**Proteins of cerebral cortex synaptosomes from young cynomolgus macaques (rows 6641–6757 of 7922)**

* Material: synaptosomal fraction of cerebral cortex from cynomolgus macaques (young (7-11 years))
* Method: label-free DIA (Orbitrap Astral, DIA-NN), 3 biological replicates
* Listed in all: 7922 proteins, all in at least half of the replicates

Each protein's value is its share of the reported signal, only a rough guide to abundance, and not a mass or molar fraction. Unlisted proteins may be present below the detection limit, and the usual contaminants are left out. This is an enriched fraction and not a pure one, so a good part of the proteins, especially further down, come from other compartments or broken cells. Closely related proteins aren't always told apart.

Gene name,Protein id,Protein name,Share (ppm),Found in
RCHY1,G7P5J8,Ring finger and CHY zinc finger domain containing 1,3.4,3/3
ADRA1A,G7PCY2,Alpha-1A adrenergic receptor,3.4,3/3
PIGX,A0A2K5WZW3,Phosphatidylinositol-glycan biosynthesis class X protein,3.4,3/3
TAC3,A0A7N9CCQ4,Tachykinin precursor 3,3.4,3/3
CEP89,A0A2K5TV44,Centrosomal protein 89,3.4,3/3
KLHL5,A0A2K5VXK9,Kelch like family member 5,3.4,3/3
SYT6,A0A7N9C9M4,Synaptotagmin 6,3.4,3/3
LRIG2,A0A2K5TRJ3,Leucine rich repeats and immunoglobulin like domains 2,3.4,3/3
SEMA6A,A0A2K5WWC6,Semaphorin 6A,3.3,3/3
NUP153,A0A2K5TL44,Nucleoporin 153,3.3,3/3
ARNT2,A0A2K5TW44,Aryl hydrocarbon receptor nuclear translocator 2,3.3,3/3
EP300,G7PFM4,histone acetyltransferase,3.3,3/3
TMEM50A,A0A2K5TLA9,Transmembrane protein 50A,3.3,3/3
DDX25,Q4R7E9,RNA helicase,3.3,3/3
PPP4R2,A0A2K5VZ74,Protein phosphatase 4 regulatory subunit 2,3.3,3/3
TLE2,A0A2K5U560,"TLE family member 2, transcriptional corepressor",3.3,3/3
SAMD8,A0A2K5V5S0,Sterile alpha motif domain containing 8,3.3,3/3
XYLB,A0A7N9IEE1,Xylulose kinase,3.3,3/3
ST3GAL2,G7Q1L7,"CMP-N-acetylneuraminate-beta-galactosamide-alpha-2,3-sialyltransferase 2",3.3,3/3
SPEN,A0A2K5VXA6,Spen family transcriptional repressor,3.3,3/3
MRC2,A0A2K5X497,Mannose receptor C type 2,3.3,3/3
A0A7N9CHK1,A0A7N9CHK1,Cadherin domain-containing protein,3.3,3/3
SREBF2,A0A2K5VFI8,Sterol regulatory element-binding protein 2,3.3,3/3
PREX2,G7PBZ7,"Phosphatidylinositol-3,4,5-trisphosphate dependent Rac exchange factor 2",3.3,3/3
MTERF3,A0A2K5VYN0,Mitochondrial transcription termination factor 3,3.3,3/3
SGF29,A0A2K5WKH8,SAGA complex associated factor 29,3.3,3/3
MAGOH,G7NVQ3,"Mago homolog B, exon junction complex subunit",3.3,3/3
FKBP7,G7PKX9,peptidylprolyl isomerase,3.3,3/3
DOCK11,A0A2K5X856,Dedicator of cytokinesis 11,3.3,3/3
TLK2,A0A2K5TQ38,Tousled like kinase 2,3.3,3/3
NDOR1,A0A2K5X3Z8,NADPH-dependent diflavin oxidoreductase 1,3.3,3/3
FDFT1,A0A2K5W905,Squalene synthase,3.3,3/3
TRIP6,A0A2K5V9D4,Thyroid hormone receptor interactor 6,3.3,3/3
XXYLT1,A0A2K5VN41,Xyloside xylosyltransferase 1,3.3,3/3
SLCO3A1,A0A2K5WG09,Solute carrier organic anion transporter family member,3.3,3/3
ZGPAT,A0A7N9CU78,Zinc finger CCCH-type with G patch domain-containing protein,3.3,3/3
UBR2,A0A2K5WY27,E3 ubiquitin-protein ligase,3.3,3/3
SANBR,G7PMA0,SANT and BTB domain regulator of CSR,3.3,3/3
PNCK,A0A2K5X2H5,Pregnancy up-regulated nonubiquitous CaM kinase,3.3,3/3
GRIK1,Q38PU4,"Glutamate receptor ionotropic, kainate 1",3.3,3/3
NRF1,A0A2K5VC21,Nuclear respiratory factor 1,3.3,2/3
SLC25A32,Q95J75,Solute carrier family 25 member 32,3.3,3/3
ALG2,A0A2K5W765,"Alpha-1,3/1,6-mannosyltransferase ALG2",3.3,3/3
A0A2K5UGZ5,A0A2K5UGZ5,"39S ribosomal protein L18, mitochondrial",3.3,3/3
ITGA2,G8F2Z5,Integrin subunit alpha 2,3.3,3/3
GALNT9,Q9GM01,Polypeptide N-acetylgalactosaminyltransferase 9,3.3,3/3
SLC25A36,A0A2K5UTA8,Solute carrier family 25 member 36,3.3,3/3
MBD2,A0A2K5URI5,Methyl-CpG binding domain protein 2,3.3,2/3
A0A2K5WHZ9,A0A2K5WHZ9,Transmembrane protein 151B,3.3,3/3
THAP4,A0A2K5VZZ8,THAP domain containing 4,3.3,3/3
METAP1D,G7PKT9,Methionine aminopeptidase,3.2,3/3
A0A7N9CR66,A0A7N9CR66,"28S ribosomal protein S17, mitochondrial",3.2,3/3
RING1,A0A2K5U0V4,RING-type E3 ubiquitin transferase,3.2,3/3
SYT10,G7PHL1,Synaptotagmin 10,3.2,3/3
HYCC1,A0A2K5ULI3,Hyccin PI4KA lipid kinase complex subunit 1,3.2,3/3
MTREX,G7P7I9,Mtr4 exosome RNA helicase,3.2,3/3
SLTM,A0A2K5V8H9,SAFB like transcription modulator,3.2,3/3
TTLL1,G7PFV6,TTL family tubulin polyglutamylase complex subunit L1,3.2,3/3
RIT2,G7PWP4,Ras like without CAAX 2,3.2,3/3
NEU3,A0A2K5WH80,exo-alpha-sialidase,3.2,3/3
COL4A1,A0A7N9D7T3,Collagen type IV alpha 1 chain,3.2,2/3
KDM8,A0A2K5VSP8,Lysine demethylase 8,3.2,3/3
MOCS2,A0A2K5WIJ9,Molybdopterin synthase catalytic subunit,3.2,3/3
RAPGEF6,A0A2K5V9F6,Rap guanine nucleotide exchange factor 6,3.2,3/3
SPATS2,A0A2K5VZP5,Spermatogenesis associated serine rich 2,3.2,3/3
SCAPER,A0A2K5UPK6,S-phase cyclin A associated protein in the ER,3.2,3/3
DOK4,G7Q182,Docking protein 4,3.2,3/3
KYNU,A0A2K5WUC6,Kynureninase,3.2,3/3
SERINC5,Q4R6L9,Serine incorporator 5,3.2,3/3
EXOSC1,G7PDP1,Exosome component 1,3.2,3/3
USP43,A0A2K5WP69,ubiquitinyl hydrolase 1,3.2,3/3
A0A2K5WI21,A0A2K5WI21,Dynein axonemal assembly factor 5,3.2,3/3
HECA,A0A7N9CXQ3,"Hdc homolog, cell cycle regulator",3.2,3/3
XPR1,A0A2K5W374,Solute carrier family 53 member 1,3.2,3/3
RAMP1,A0A2K5V4M1,Receptor activity-modifying protein 1,3.2,3/3
DCUN1D2,A0A2K5UGM5,DCN1-like protein,3.2,3/3
PLA2G4A,A0A2K5VI33,Phospholipase A2,3.2,3/3
WBP1L,A0A2K5W1U7,WW domain binding protein 1 like,3.2,3/3
ERO1B,A0A2K5VTL1,Endoplasmic reticulum oxidoreductase 1 beta,3.2,3/3
RUNDC1,A0A2K5WDA2,RUN domain containing 1,3.2,3/3
ZNF330,G7P6C0,Zinc finger protein 330,3.2,3/3
SEPTIN10,A0A2K5VSH9,Septin-10,3.2,3/3
MME,G7NZK8,Neprilysin,3.2,3/3
DPAGT1,G7PPA1,UDP-N-acetylglucosamine--dolichyl-phosphate N-acetylglucosaminephosphotransferase,3.2,3/3
FOSB,A0A2K5WKP8,"FosB proto-oncogene, AP-1 transcription factor subunit",3.2,3/3
TMEM25,A0A7N9D3M9,Transmembrane protein 25,3.2,3/3
DUSP7,A0A2K5X0H0,Dual specificity protein phosphatase,3.2,3/3
SLC35E2B,A0A7N9CIS9,Solute carrier family 35 member E2B,3.2,3/3
PKP2,A0A2K5U561,Plakophilin 2,3.1,3/3
SAMD4A,Q95LV5,Protein Smaug homolog 1,3.1,3/3
ADGRE1,A0A2K5X5F9,Adhesion G protein-coupled receptor E1,3.1,3/3
SLC6A12,A0A2K5VNR4,Transporter,3.1,2/3
TTC4,A0A7N9CIW5,Tetratricopeptide repeat domain 4,3.1,3/3
AXL,A0A2K5WXE0,receptor protein-tyrosine kinase,3.1,3/3
A0A2K5X627,A0A2K5X627,Heparan-sulfate 6-O-sulfotransferase,3.1,3/3
FAXC,A0A2K5WWM2,"Failed axon connections homolog, metaxin like GST domain containing",3.1,3/3
POU6F1,A0A2K5VLS1,POU domain protein,3.1,3/3
STK25,A0A7N9DDZ7,non-specific serine/threonine protein kinase,3.1,3/3
SS18L1,A0A7N9IAL2,SS18L1 subunit of BAF chromatin remodeling complex,3.1,3/3
PLA2G7,A0A7N9IB16,Platelet-activating factor acetylhydrolase,3.1,3/3
FAM200C,G7P6T0,Family with sequence similarity 200 member C,3.1,3/3
TCAIM,A0A2K5TMD6,"T cell activation inhibitor, mitochondrial",3.1,3/3
RAB8A,Q4R5P1,Ras-related protein Rab-8A,3.1,3/3
DUSP22,A0A2K5WH31,Dual specificity phosphatase 22,3.1,3/3
DCDC2,A0A2K5U7N5,Doublecortin domain containing 2,3.1,3/3
NAB2,A0A7N9CY18,NGFI-A binding protein 2,3.1,2/3
UGT8,A0A2K5VA36,UDP glycosyltransferase 8,3.1,3/3
PLEKHD1,G7PAR1,Pleckstrin homology and coiled-coil domain containing D1,3.1,3/3
Q4R3F8,Q4R3F8,GATOR complex protein NPRL3,3.1,3/3
CACNA1I,A0A2K5WTA8,Voltage-dependent T-type calcium channel subunit alpha,3.1,3/3
SUPT5H,A0A2K5WQ61,Transcription elongation factor SPT5,3.1,3/3
CA5B,A0A2K5WNP4,Carbonic anhydrase,3.1,3/3
SNUPN,A0A7N9D989,Snurportin-1,3.1,3/3
IKBKB,A0A2K5WXY7,IkappaB kinase,3.1,3/3
LSG1,Q4R8L2,Large subunit GTPase 1 homolog,3.1,3/3
ZDHHC23,A0A2K5U1H6,Palmitoyltransferase,3.1,3/3
SNX25,A0A2K5WIT1,Sorting nexin 25,3.1,3/3